## EHD2, EH domain containing 2, Sus scrofa

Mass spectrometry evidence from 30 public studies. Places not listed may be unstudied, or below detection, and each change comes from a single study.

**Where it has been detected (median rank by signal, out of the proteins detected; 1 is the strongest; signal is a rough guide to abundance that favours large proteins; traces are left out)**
lung	#38 of 2800 (2 studies, 30 to 45)
lung lower lobe	#48 of 3200 (1 study)
lung	#60 of 4200 (2 studies, 56 to 64)
lung upper lobe	#53 of 2900 (1 study)
breast	#46 of 2200 (1 study)
artery	#54 of 2100 (1 study)
small intestine submucosa	#72 of 1300 (1 study)
right ventricle	#140 of 5000 (1 study)
left ventricle	#150 of 5000 (1 study)
endometrium	#150 of 5100 (1 study)
left atrium	#160 of 5200 (1 study)
right atrium	#180 of 5200 (1 study)
jejunum (Sus scrofa domesticus with Porcine epidemic diarrhea virus)	#130 of 1300 (1 study)
jejunum	#160 of 1300 (1 study)
heart	#170 of 1400 (1 study)
airway leukocytes	#250 of 2400 (1 study)
longissimus dorsi muscle	#380 of 5100 (1 study)
vocal fold	#210 of 1600 (1 study)
heart	#330 of 2400 (1 study)
anterior pituitary cells	#580 of 6400 (1 study)
heart left ventricle	#400 of 2400 (2 studies, 320 to 480)
skeletal muscle	#250 of 780 (1 study)
skeletal muscle	#560 of 1900 (2 studies, 400 to 710)
pancreas	#1100 of 6500 (2 studies, 780 to 1400)
fermented sausage (Sus scrofa with Lactococcus lactis)	#670 of 1900 (1 study)
IPEC-J2 cells (Sus scrofa with Salmonella enterica)	#990 of 2100 (1 study)
pancreatic ductal organoids	#2600 of 8300 (1 study)
IPEC-J2 cells	#1300 of 2000 (1 study)
cerebral cortex	#1900 of 4600 (1 study)
kidney	#1700 of 3300 (1 study)
stomach pylorus	#1800 of 3000 (1 study)
distal colon	#2000 of 3200 (1 study)
cecum	#2100 of 3500 (1 study)
proximal colon	#2100 of 3500 (1 study)
liver	#2800 of 5600 (1 study)
caudate nucleus	#3600 of 5100 (1 study)

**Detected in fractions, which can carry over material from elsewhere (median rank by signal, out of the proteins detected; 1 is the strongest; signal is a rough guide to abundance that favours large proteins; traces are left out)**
artery, decellularized extracellular matrix	#46 of 2400 (1 study)
breast, decellularized extracellular matrix	#91 of 1300 (1 study)
stomach, decellularized extracellular matrix	#110 of 660 (1 study)
gastric parietal cells, tubulovesicles	#550 of 2400 (1 study)
gastric parietal cells, stimulation-associated vesicles	#660 of 2400 (1 study)

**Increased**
240 days vs 60 days of age — backfat of Ningxiang barrow pigs — 1.6x (n=3)
360 days vs 60 days of age — backfat of Ningxiang barrow pigs — 1.7x (n=3)

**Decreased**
6 months vs 0 months old, large-body Lijiang pigs — longissimus dorsi muscle of large-body Lijiang pigs — 1.5x (n=3)